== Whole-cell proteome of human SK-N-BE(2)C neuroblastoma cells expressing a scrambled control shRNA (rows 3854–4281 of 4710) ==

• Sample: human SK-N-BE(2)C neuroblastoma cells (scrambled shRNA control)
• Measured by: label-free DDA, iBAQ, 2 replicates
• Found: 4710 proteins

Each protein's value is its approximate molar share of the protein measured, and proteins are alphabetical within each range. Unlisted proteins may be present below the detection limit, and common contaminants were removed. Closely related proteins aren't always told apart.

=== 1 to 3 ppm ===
• ACAP2 Arf-GAP with coiled-coil, ANK repeat and PH domain-containing protein 2
• ACSF3 Malonate--CoA ligase ACSF3, mitochondrial
• ACTL6B Actin-like protein 6B
• ACTR6 Actin-related protein 6
• ACTR8 Actin-related protein 8
• ADGRL2 Adhesion G protein-coupled receptor L2
• AFG2A ATPase family gene 2 protein homolog A
• AFG2B ATPase family gene 2 protein homolog B
• ALG1 Chitobiosyldiphosphodolichol beta-mannosyltransferase
• ANAPC1 Anaphase-promoting complex subunit 1
• ANAPC4 Anaphase-promoting complex subunit 4
• ANKFY1 Rabankyrin-5
• ANKMY2 Ankyrin repeat and MYND domain-containing protein 2
• ANKZF1 tRNA endonuclease ANKZF1
• AP3B2 AP-3 complex subunit beta-2
• ARAF Serine/threonine-protein kinase A-Raf
• ARAP1 Arf-GAP with Rho-GAP domain, ANK repeat and PH domain-containing protein 1
• ARAP3 Arf-GAP with Rho-GAP domain, ANK repeat and PH domain-containing protein 3
• ARHGEF10 Rho guanine nucleotide exchange factor 10
• ARHGEF12 Rho guanine nucleotide exchange factor 12
• ARHGEF6 Rho guanine nucleotide exchange factor 6
• ARHGEF7 Rho guanine nucleotide exchange factor 7
• ARID1B AT-rich interactive domain-containing protein 1B
• ARMC8 Armadillo repeat-containing protein 8
• ARMC9 LisH domain-containing protein ARMC9
• ASPHD1 Aspartate beta-hydroxylase domain-containing protein 1
• ATF7 Cyclic AMP-dependent transcription factor ATF-7
• ATM Serine-protein kinase ATM
• BAG4 BAG family molecular chaperone regulator 4
• BAZ2A Bromodomain adjacent to zinc finger domain protein 2A
• BCOR BCL-6 corepressor
• BICDL2 BICD family-like cargo adapter 2
• BIRC6 Dual E2 ubiquitin-conjugating enzyme/E3 ubiquitin-protein ligase BIRC6
• BLM RecQ-like DNA helicase BLM
• BLOC1S3 Biogenesis of lysosome-related organelles complex 1 subunit 3
• BMP2K BMP-2-inducible protein kinase
• BOD1L1 Biorientation of chromosomes in cell division protein 1-like 1
• BORCS6 BLOC-1-related complex subunit 6
• BPTF Nucleosome-remodeling factor subunit BPTF
• BRD1 Bromodomain-containing protein 1
• BTAF1 TATA-binding protein-associated factor 172
• BUB1B Mitotic checkpoint serine/threonine-protein kinase BUB1 beta
• C17orf75 Protein Njmu-R1
• C2CD5 C2 domain-containing protein 5
• CACNA2D2 Voltage-dependent calcium channel subunit alpha-2/delta-2
• CACUL1 CDK2-associated and cullin domain-containing protein 1
• CAMK1D Calcium/calmodulin-dependent protein kinase type 1D
• CAMKK2 Calcium/calmodulin-dependent protein kinase kinase 2
• CCDC51 Mitochondrial potassium channel
• CCNK Cyclin-K
• CCNL1 Cyclin-L1
• CD2AP CD2-associated protein
• CDC42BPB Serine/threonine-protein kinase MRCK beta
• CDC45 Cell division control protein 45 homolog
• CDK5RAP1 Mitochondrial tRNA methylthiotransferase CDK5RAP1
• CENPF Centromere protein F
• CEP85 Centrosomal protein of 85 kDa
• CFAP36 Cilia- and flagella-associated protein 36
• CHAF1A Chromatin assembly factor 1 subunit A
• CHKA Choline kinase alpha
• CHML Rab proteins geranylgeranyltransferase component A 2
• CHTF18 Chromosome transmission fidelity protein 18 homolog
• CIBAR1 CBY1-interacting BAR domain-containing protein 1
• CIT Citron Rho-interacting kinase
• CIZ1 Cip1-interacting zinc finger protein
• CLASP2 CLIP-associating protein 2
• CLCN5 H(+)/Cl(-) exchange transporter 5
• CNOT10 CCR4-NOT transcription complex subunit 10
• CNOT4 CCR4-NOT transcription complex subunit 4
• CNOT6 CCR4-NOT transcription complex subunit 6
• CNTNAP1 Contactin-associated protein 1
• COG7 Conserved oligomeric Golgi complex subunit 7
• COQ9 Ubiquinone biosynthesis protein COQ9, mitochondrial
• CPNE7 Copine-7
• CRACD Capping protein-inhibiting regulator of actin dynamics
• CROT Peroxisomal carnitine O-octanoyltransferase
• CTTNBP2NL CTTNBP2 N-terminal-like protein
• CTU2 Cytoplasmic tRNA 2-thiolation protein 2
• CUL4A Cullin-4A
• DACH1 Dachshund homolog 1
• DCP1B mRNA-decapping enzyme 1B
• DCPS m7GpppX diphosphatase
• DHX40 Probable ATP-dependent RNA helicase DHX40
• DLGAP5 Disks large-associated protein 5
• DMXL2 DmX-like protein 2
• DNAAF10 Dynein axonemal assembly factor 10
• DNAAF2 Protein kintoun
• DNAJB6 DnaJ homolog subfamily B member 6
• DNAJB9 DnaJ homolog subfamily B member 9
• DNAJC10 DnaJ homolog subfamily C member 10
• DNAJC17 DnaJ homolog subfamily C member 17
• DNAJC21 DnaJ homolog subfamily C member 21
• DNAJC6 Auxilin
• DNM3 Dynamin-3
• DPH1 2-(3-amino-3-carboxypropyl)histidine synthase subunit 1
• DPP6 A-type potassium channel modulatory protein DPP6
• DPP8 Dipeptidyl peptidase 8
• DPYD Dihydropyrimidine dehydrogenase [NADP(+)]
• DSN1 Kinetochore-associated protein DSN1 homolog
• DUS2 tRNA-dihydrouridine(20) synthase [NAD(P)+]-like
• DYRK1A Dual specificity tyrosine-phosphorylation-regulated kinase 1A
• ECD Protein ecdysoneless homolog
• ECE2 Endothelin-converting enzyme 2
• ECEL1 Endothelin-converting enzyme-like 1
• EFL1 Elongation factor-like GTPase 1
• EHMT1 Histone-lysine N-methyltransferase EHMT1
• EIF4G3 Eukaryotic translation initiation factor 4 gamma 3
• EP300 Histone acetyltransferase p300
• EPHB3 Ephrin type-B receptor 3
• EPS15 Epidermal growth factor receptor substrate 15
• ERAP1 Endoplasmic reticulum aminopeptidase 1
• ERCC2 General transcription and DNA repair factor IIH helicase subunit XPD
• ERCC4 DNA repair endonuclease XPF
• ERGIC2 Endoplasmic reticulum-Golgi intermediate compartment protein 2
• ERICH1 Glutamate-rich protein 1
• EXD2 Exonuclease 3'-5' domain-containing protein 2
• EXOC2 Exocyst complex component 2
• EXOC3 Exocyst complex component 3
• EXOC8 Exocyst complex component 8
• EZH2 Histone-lysine N-methyltransferase EZH2
• FAM120B Constitutive coactivator of peroxisome proliferator-activated receptor gamma
• FAM241B Protein FAM241B
• FAM3C Protein FAM3C
• FARP1 FERM, ARHGEF and pleckstrin domain-containing protein 1
• FARS2 Phenylalanine--tRNA ligase, mitochondrial
• FHL2 Four and a half LIM domains protein 2
• FNBP4 Formin-binding protein 4
• FUT11 GDP-fucose protein O-fucosyltransferase 4
• GATA4 Transcription factor GATA-4
• GDAP2 Ganglioside-induced differentiation-associated protein 2
• GEMIN4 Gem-associated protein 4
• GGCX Vitamin K-dependent gamma-carboxylase
• GHDC GH3 domain-containing protein
• GIT1 ARF GTPase-activating protein GIT1
• GK/GK3 Glycerol kinase
• GLE1 mRNA export factor GLE1
• GNPAT Dihydroxyacetone phosphate acyltransferase
• GOLGA5 Golgin subfamily A member 5
• GOLM2 Protein GOLM2
• GPATCH8 G patch domain-containing protein 8
• GPRIN1 G protein-regulated inducer of neurite outgrowth 1
• GRK3 G protein-coupled receptor kinase 3
• GTF2H1 General transcription factor IIH subunit 1
• GTF2H4 General transcription factor IIH subunit 4
• GTPBP6 Putative GTP-binding protein 6
• HABP4 Intracellular hyaluronan-binding protein 4
• HACD2 Very-long-chain (3R)-3-hydroxyacyl-CoA dehydratase 2
• HAUS1 HAUS augmin-like complex subunit 1
• HAUS5 HAUS augmin-like complex subunit 5
• HDAC3 Histone deacetylase 3
• HECTD1 E3 ubiquitin-protein ligase HECTD1
• HERC4 Probable E3 ubiquitin-protein ligase HERC4
• HIP1 Huntingtin-interacting protein 1
• HSCB Iron-sulfur cluster co-chaperone protein HscB
• HSPA2 Heat shock-related 70 kDa protein 2
• IGFBP7 Insulin-like growth factor-binding protein 7
• IKBKB Inhibitor of nuclear factor kappa-B kinase subunit beta
• ILK Scaffold protein ILK
• INCENP Inner centromere protein
• INF2 Inverted formin-2
• INPP1 Inositol polyphosphate 1-phosphatase
• INTS10 Integrator complex subunit 10
• INTS12 Integrator complex subunit 12
• INTS4 Integrator complex subunit 4
• INTS6 Integrator complex subunit 6
• INTS8 Integrator complex subunit 8
• IRAK1 Interleukin-1 receptor-associated kinase 1
• KDM1B Lysine-specific histone demethylase 2
• KDM4B Lysine-specific demethylase 4B
• KIAA0930 Uncharacterized protein KIAA0930
• KIAA1191 Putative monooxygenase p33MONOX
• KIF23 Kinesin-like protein KIF23
• KIF3A Kinesin-like protein KIF3A
• KIF3B Kinesin-like protein KIF3B
• KIFAP3 Kinesin-associated protein 3
• KLC4 Kinesin light chain 4
• KLHL42 Kelch-like protein 42
• LARS2 Leucine--tRNA ligase, mitochondrial
• LENG8 Leukocyte receptor cluster member 8
• LGMN Legumain
• LIG1 DNA ligase 1
• LIN7A Protein lin-7 homolog A
• LLGL1 Lethal(2) giant larvae protein homolog 1
• LNPEP Leucyl-cystinyl aminopeptidase
• LPGAT1 Acyl-CoA:lysophosphatidylglycerol acyltransferase 1
• LPIN1 Phosphatidate phosphatase LPIN1
• LRBA Lipopolysaccharide-responsive and beige-like anchor protein
• LTN1 E3 ubiquitin-protein ligase listerin
• MALSU1 Mitochondrial assembly of ribosomal large subunit protein 1
• MAN1A1 Mannosyl-oligosaccharide 1,2-alpha-mannosidase IA
• MAP2K6 Dual specificity mitogen-activated protein kinase kinase 6
• MAP2K7 Dual specificity mitogen-activated protein kinase kinase 7
• MAP4K4 Mitogen-activated protein kinase kinase kinase kinase 4
• MARK2 Serine/threonine-protein kinase MARK2
• MASTL Serine/threonine-protein kinase greatwall
• MAZ Myc-associated zinc finger protein
• MBOAT2 Membrane-bound glycerophospholipid O-acyltransferase 2
• MECR Enoyl-[acyl-carrier-protein] reductase, mitochondrial
• MED14 Mediator of RNA polymerase II transcription subunit 14
• MED18 Mediator of RNA polymerase II transcription subunit 18
• MED23 Mediator of RNA polymerase II transcription subunit 23
• MED24 Mediator of RNA polymerase II transcription subunit 24
• MEN1 Menin
• METTL16 RNA N(6)-adenosine-methyltransferase METTL16
• MFN1 Mitofusin-1
• MIPEP Mitochondrial intermediate peptidase
• MNAT1 CDK-activating kinase assembly factor MAT1
• MRM1 rRNA methyltransferase 1, mitochondrial
• MRM2 rRNA methyltransferase 2, mitochondrial
• MRTFB Myocardin-related transcription factor B
• MSH3 DNA mismatch repair protein Msh3
• MTCL3 Microtubule cross-linking factor 3
• MTERF4 Transcription termination factor 4, mitochondrial
• MTF2 Metal-response element-binding transcription factor 2
• MTFMT Methionyl-tRNA formyltransferase, mitochondrial
• MTMR1 Phosphatidylinositol-3-phosphate phosphatase MTMR1
• MTMR2 Phosphatidylinositol-3,5-bisphosphate 3-phosphatase MTMR2
• MTOR Serine/threonine-protein kinase mTOR
• MTX3 Metaxin-3
• MYLK Myosin light chain kinase, smooth muscle
• MYO1C Unconventional myosin-Ic
• NAA30 N-alpha-acetyltransferase 30
• NAB1 NGFI-A-binding protein 1
• NADK NAD kinase
• NCBP3 Nuclear cap-binding protein subunit 3
• NCOR1 Nuclear receptor corepressor 1
• NEDD1 Protein NEDD1
• NEDD4L E3 ubiquitin-protein ligase NEDD4-like
• NEFH Neurofilament heavy polypeptide
• NEK8 Serine/threonine-protein kinase Nek8
• NEPRO Nucleolus and neural progenitor protein
• NFASC Neurofascin
• NFXL1 NF-X1-type zinc finger protein NFXL1
• NIPBL Nipped-B-like protein
• NKTR NK-tumor recognition protein
• NOA1 Nitric oxide-associated protein 1
• NOB1 RNA-binding protein NOB1
• NOL4L/NOL4 Nucleolar protein 4-like
• NPDC1 Neural proliferation differentiation and control protein 1
• NSD2 Histone-lysine N-methyltransferase NSD2
• NSL1 Kinetochore-associated protein NSL1 homolog
• NUDT16 U8 snoRNA-decapping enzyme
• OSBPL11 Oxysterol-binding protein-related protein 11
• OSBPL1A Oxysterol-binding protein-related protein 1
• OSBPL6 Oxysterol-binding protein-related protein 6
• OSGEP tRNA N6-adenosine threonylcarbamoyltransferase
• OTULIN Ubiquitin thioesterase otulin
• OXLD1 Oxidoreductase-like domain-containing protein 1
• P4HA2 Prolyl 4-hydroxylase subunit alpha-2
• PAAF1 Proteasomal ATPase-associated factor 1
• PAK4 Serine/threonine-protein kinase PAK 4
• PALLD Palladin
• PALM Paralemmin-1
• PANK3 Pantothenate kinase 3
• PARD3 Partitioning defective 3 homolog
• PARG Poly(ADP-ribose) glycohydrolase
• PAXIP1 PAX-interacting protein 1
• PCIF1 mRNA (2'-O-methyladenosine-N(6)-)-methyltransferase
• PDP1 [Pyruvate dehydrogenase [acetyl-transferring]]-phosphatase 1, mitochondrial
• PEX1 Peroxisomal ATPase PEX1
• PEX14 Peroxisomal membrane protein PEX14
• PHF10 PHD finger protein 10
• PHF8 Histone lysine demethylase PHF8
• PIAS2/PIAS1 E3 SUMO-protein ligase PIAS2
• PIK3R1 Phosphatidylinositol 3-kinase regulatory subunit alpha
• PITHD1 PITH domain-containing protein 1
• PLCB4 1-phosphatidylinositol 4,5-bisphosphate phosphodiesterase beta-4
• PLIN2 Perilipin-2
• PLPPR4 Phospholipid phosphatase-related protein type 4
• PMF1 Polyamine-modulated factor 1
• PMS1 PMS1 protein homolog 1
• PMS2 Mismatch repair endonuclease PMS2
• POGK Pogo transposable element with KRAB domain
• POGLUT2 Protein O-glucosyltransferase 2
• POLE DNA polymerase epsilon catalytic subunit A
• POLE2 DNA polymerase epsilon subunit 2
• POLR3D DNA-directed RNA polymerase III subunit RPC4
• POM121C/POM121 Nuclear envelope pore membrane protein POM 121C
• POMK Protein O-mannose kinase
• PON2 Serum paraoxonase/arylesterase 2
• PPOX Protoporphyrinogen oxidase
• PPP2R5A Serine/threonine-protein phosphatase 2A 56 kDa regulatory subunit alpha isoform
• PPP4R1 Serine/threonine-protein phosphatase 4 regulatory subunit 1
• PRRC2B Protein PRRC2B
• PRSS12 Neurotrypsin
• PRTFDC1 Phosphoribosyltransferase domain-containing protein 1
• PTDSS2 Phosphatidylserine synthase 2
• PTGFRN Prostaglandin F2 receptor negative regulator
• PTPRF Receptor-type tyrosine-protein phosphatase F
• PXN Paxillin
• QSOX2 Sulfhydryl oxidase 2
• RAB12 Ras-related protein Rab-12
• RABEP1 Rab GTPase-binding effector protein 1
• RABL6 Rab-like protein 6
• RAD1 Cell cycle checkpoint protein RAD1
• RANBP6 Ran-binding protein 6
• RAPH1 Ras-associated and pleckstrin homology domains-containing protein 1
• RARS2 Probable arginine--tRNA ligase, mitochondrial
• RBBP6 E3 ubiquitin-protein ligase RBBP6
• RBM15B Putative RNA-binding protein 15B
• RBM45 RNA-binding protein 45
• RCOR2 REST corepressor 2
• RELCH RAB11-binding protein RELCH
• REPIN1 DNA-binding protein REPIN1
• RFX1/RFX2 MHC class II regulatory factor RFX1
• RFX3 Transcription factor RFX3
• RIOX1 Ribosomal oxygenase 1
• RNPC3 RNA-binding region-containing protein 3
• ROR2 Tyrosine-protein kinase transmembrane receptor ROR2
• RP2 Protein XRP2
• RPH3A Rabphilin-3A
• RPP40 Ribonuclease P protein subunit p40
• RPS6KB2 Ribosomal protein S6 kinase beta-2
• RPTOR Regulatory-associated protein of mTOR
• RPUSD3 Mitochondrial mRNA pseudouridine synthase RPUSD3
• RPUSD4 Pseudouridylate synthase RPUSD4, mitochondrial
• RRP36 Ribosomal RNA processing protein 36 homolog
• RSBN1 Lysine-specific demethylase 9
• RSBN1L Lysine-specific demethylase RSBN1L
• RSRC1 Serine/Arginine-related protein 53
• RUFY1 RUN and FYVE domain-containing protein 1
• RUNDC3A RUN domain-containing protein 3A
• RYBP RING1 and YY1-binding protein
• SAAL1 Protein SAAL1
• SAPCD2 Suppressor APC domain-containing protein 2
• SCAF1 Splicing factor, arginine/serine-rich 19
• SCAF11 Protein SCAF11
• SCAPER S phase cyclin A-associated protein in the endoplasmic reticulum
• SCHIP1 Schwannomin-interacting protein 1
• SCRN3 Secernin-3
• SECISBP2 Selenocysteine insertion sequence-binding protein 2
• SEL1L Protein sel-1 homolog 1
• SELENOO Protein adenylyltransferase SelO, mitochondrial
• SEPTIN5 Septin-5
• SETDB1 Histone-lysine N-methyltransferase SETDB1
• SGF29 SAGA-associated factor 29
• SGTB Small glutamine-rich tetratricopeptide repeat-containing protein beta
• SIK3 Serine/threonine-protein kinase SIK3
• SIRT1 NAD-dependent protein deacetylase sirtuin-1
• SIRT5 NAD-dependent protein deacylase sirtuin-5, mitochondrial
• SLC12A2 Solute carrier family 12 member 2
• SLC12A9 Solute carrier family 12 member 9
• SLC39A10 Zinc transporter ZIP10
• SLU7 Pre-mRNA-splicing factor SLU7
• SMAD4 Mothers against decapentaplegic homolog 4
• SMC5 Structural maintenance of chromosomes protein 5
• SMC6 Structural maintenance of chromosomes protein 6
• SMG5 Nonsense-mediated mRNA decay factor SMG5
• SNAP47 Synaptosomal-associated protein 47
• SNTB2 Beta-2-syntrophin
• SPAST Spastin
• SPIN1 Spindlin-1
• SRC Proto-oncogene tyrosine-protein kinase Src
• STAT5B/STAT5A Signal transducer and activator of transcription 5B
• STXBP5 Syntaxin-binding protein 5
• SVIL Supervillin
• SYNE2 Nesprin-2
• TACC3 Transforming acidic coiled-coil-containing protein 3
• TAF4 Transcription initiation factor TFIID subunit 4
• TAOK2 Serine/threonine-protein kinase TAO2
• TBC1D5 TBC1 domain family member 5
• TCF20 Transcription factor 20
• TCF25 Ribosome quality control complex subunit TCF25
• TDRD3 Tudor domain-containing protein 3
• TEAD1/TEAD4/TEAD3/… Transcriptional enhancer factor TEF-1
• TENM3 Teneurin-3
• THADA tRNA (32-2'-O)-methyltransferase regulator THADA
• TIMELESS Protein timeless homolog
• TJP2 Tight junction protein 2
• TMEM41A Transmembrane protein 41A
• TMF1 TATA element modulatory factor
• TMTC3 Protein O-mannosyl-transferase TMTC3
• TOPBP1 DNA topoisomerase 2-binding protein 1
• TOR1B Torsin-1B
• TPMT Thiopurine S-methyltransferase
• TRAPPC11 Trafficking protein particle complex subunit 11
• TRAPPC12 Trafficking protein particle complex subunit 12
• TRAPPC6B Trafficking protein particle complex subunit 6B
• TRIO Triple functional domain protein
• TRIP4 Activating signal cointegrator 1
• TRMT5 tRNA (guanine(37)-N(1))-methyltransferase
• TRMT61B tRNA (adenine(58)-N(1))-methyltransferase, mitochondrial
• TRRAP Transformation/transcription domain-associated protein
• TSEN54 tRNA-splicing endonuclease subunit Sen54
• TTL Tubulin--tyrosine ligase
• TUBGCP3 Gamma-tubulin complex component 3
• TYW1B/TYW1 S-adenosyl-L-methionine-dependent tRNA 4-demethylwyosine synthase TYW1B
• UBE3C Ubiquitin-protein ligase E3C
• UBE4B Ubiquitin conjugation factor E4 B
• UHRF2 E3 ubiquitin-protein ligase UHRF2
• UIMC1 BRCA1-A complex subunit RAP80
• UPF2 Regulator of nonsense transcripts 2
• USP19 Ubiquitin carboxyl-terminal hydrolase 19
• USP28 Ubiquitin carboxyl-terminal hydrolase 28
• USP3 Ubiquitin carboxyl-terminal hydrolase 3
• USP36 Ubiquitin carboxyl-terminal hydrolase 36
• USP47 Ubiquitin carboxyl-terminal hydrolase 47
• USP48 Ubiquitin carboxyl-terminal hydrolase 48
• USP8 Ubiquitin carboxyl-terminal hydrolase 8
• VAMP4 Vesicle-associated membrane protein 4
• VCPIP1 Deubiquitinating protein VCPIP1
• VIPAS39 Spermatogenesis-defective protein 39 homolog
• VIRMA Protein virilizer homolog
• VPS16 Vacuolar protein sorting-associated protein 16 homolog
• VPS18 Vacuolar protein sorting-associated protein 18 homolog
• VPS26C Vacuolar protein sorting-associated protein 26C
• VPS52 Vacuolar protein sorting-associated protein 52 homolog
• VTI1B Vesicle transport through interaction with t-SNAREs homolog 1B
• WAPL Wings apart-like protein homolog
• WASF2 Actin-binding protein WASF2
• WDR47 WD repeat-containing protein 47
• WIZ Protein Wiz
• XIAP E3 ubiquitin-protein ligase XIAP
• XPO6 Exportin-6
• YJU2 Splicing factor YJU2
• ZBTB10 Zinc finger and BTB domain-containing protein 10
• ZC3H13 Zinc finger CCCH domain-containing protein 13
• ZC3H7B Zinc finger CCCH domain-containing protein 7B
• ZFP91 E3 ubiquitin-protein ligase ZFP91
• ZGPAT Zinc finger CCCH-type with G patch domain-containing protein
• ZMYM4 Zinc finger MYM-type protein 4
• ZNF280C Zinc finger protein 280C
• ZNF512B Zinc finger protein 512B
• ZNF608 Zinc finger protein 608
• ZNF638 Zinc finger protein 638
• ZNF691 Zinc finger protein 691
• ZNF800 Zinc finger protein 800
• ZNHIT2 Zinc finger HIT domain-containing protein 2